Saccharomyces cerevisiae Ypt/Rab-type GTPase YPT7 (YPT7)

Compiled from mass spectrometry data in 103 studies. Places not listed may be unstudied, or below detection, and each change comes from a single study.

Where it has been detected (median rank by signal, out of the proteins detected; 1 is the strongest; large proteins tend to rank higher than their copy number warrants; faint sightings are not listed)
- cultured cells [#650 of 3000 (85 studies, middle half 510 to 820)]
- colonies [#760 of 2500 (1 study)]
- meiotic cells [#1000 of 2600 (1 study)]

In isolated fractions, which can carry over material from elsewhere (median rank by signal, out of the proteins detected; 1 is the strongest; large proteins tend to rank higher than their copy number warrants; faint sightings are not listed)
- cultured cells, vacuolar membrane [#31 of 2600 (1 study)]
- cultured cells, vacuoles [#100 of 1600 (4 studies, 26 to 170)]
- cultured cells, 6,000 g pellet [#170 of 4000 (1 study)]
- cultured cells, carbonate-washed membranes [#170 of 2900 (1 study)]
- cultured cells, 12,000 g pellet [#230 of 3600 (1 study)]
- cultured cells, 3,000 g pellet [#280 of 3900 (1 study)]
- cultured cells, ER membranes, Rtn1 immunoisolation [#190 of 1600 (1 study)]
- cultured cells, 1,000 g pellet [#320 of 3900 (1 study)]
- cultured cells, nucleus [#300 of 3300 (1 study)]
- cultured cells, mitochondria [#360 of 2900 (4 studies, 150 to 410)]
- cultured cells, 24,000 g pellet [#410 of 3400 (1 study)]
- cultured cells, crude membranes [#480 of 3500 (1 study)]
- cultured cells, ER membranes, Elo3 immunoisolation [#440 of 2100 (1 study)]
- cultured cells, insoluble fraction [#550 of 3000 (2 studies, 530 to 570)]
- cultured cells, soluble fraction [#770 of 2700 (1 study)]
- cultured cells, 78,000 g pellet [#840 of 2800 (1 study)]

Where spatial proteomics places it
- cytosol (UniProt gives late endosome and vacuole) [yeast cells]

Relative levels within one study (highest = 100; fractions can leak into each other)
- fractions of cultured cells: ER membranes, Rtn1 immunoisolation 100, carbonate-washed membranes 54, crude membranes 24, whole 15
- fractions of cultured cells: 6,000 g pellet 100, 3,000 g pellet 79, 1,000 g pellet 66, 12,000 g pellet 62, down to cytosol 2

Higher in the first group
- Saccharomyces cerevisiae P1 strain colonies grown 4 days on GMA medium; psr1 psr2 double deletion vs wild type: 1.5-fold (n=3)
- Saccharomyces cerevisiae chemostat cultures at dilution rate 0.2 per hour; nitrogen limitation (C/N 30) vs carbon limitation: 1.8-fold (n=2)
- Saccharomyces cerevisiae chemostat cultures at dilution rate 0.2 per hour; nitrogen limitation (C/N 50) vs carbon limitation: 2.4-fold (n=2)
- Saccharomyces cerevisiae chemostat cultures at dilution rate 0.2 per hour; nitrogen limitation (C/N 115) vs carbon limitation: 3.6-fold (n=2)

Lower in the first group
- glucose-limited chemostat cultures of Saccharomyces cerevisiae CEN.PK113-7D; two-compartment scale-down system with glucose gradients vs single well-mixed chemostat: 1.5-fold (n=18)
- clarified lysate of Saccharomyces cerevisiae BY4742 cells from log-phase culture; desiccated and rehydrated soluble fraction vs total lysate: 2.8-fold (n=3)

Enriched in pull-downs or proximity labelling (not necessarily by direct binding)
- cobalt-affinity pull-downs from UV-irradiated Saccharomyces cerevisiae W303 cells; His-Hsc82 pull-down vs untagged strain pull-down: quantified only in His-Hsc82 WT (n=3)
- anti-ALFA pull-downs from Saccharomyces cerevisiae cells; ALFA-tagged Lcb1 pull-down vs untagged control pull-down: 3.3-fold (n=3)
- anti-ALFA pull-downs from Saccharomyces cerevisiae cells; ALFA-tagged Lcb1 lacking transmembrane helix 1 pull-down vs untagged control pull-down: 12-fold (n=3)
- pull-downs from Saccharomyces cerevisiae cell lysates; microcystin-LR beads (rapamycin-treated cells) vs empty beads: 3.9-fold (n=3)
- anti-FLAG pull-downs from lysed mitochondria of Saccharomyces cerevisiae; Phb2-FLAG pull-down vs untagged wild-type control, LDS elution: 2.9-fold (n=3)
- streptavidin pull-downs of biotinylated proteins from isolated mitochondria of Saccharomyces cerevisiae; intermembrane space APEX vs no APEX, wild type: quantified only in WT IMS-APEX (n=4)

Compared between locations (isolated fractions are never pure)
- Saccharomyces cerevisiae cells expressing Elo3 bait grown in SCD complete medium; Elo3-isolated ER membranes vs whole cell lysate: 7.9-fold higher (n=3)
- Saccharomyces cerevisiae cells expressing Rtn1 bait grown in SCD complete medium; Rtn1-isolated ER membranes vs whole cell lysate: 7.6-fold higher (n=3)